# 60S ribosomal protein L32 (MGAL_10B075356), Mytilus galloprovincialis [A0A8B6HBC0]

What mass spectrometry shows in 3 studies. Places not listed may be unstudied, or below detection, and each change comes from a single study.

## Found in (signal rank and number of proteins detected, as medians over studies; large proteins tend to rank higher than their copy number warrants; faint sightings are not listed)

* oocytes | no. 530 of 2700 (1 study)
* gill | no. 770 of 3600 (1 study)
* hemocytes | no. 440 of 1100 (1 study)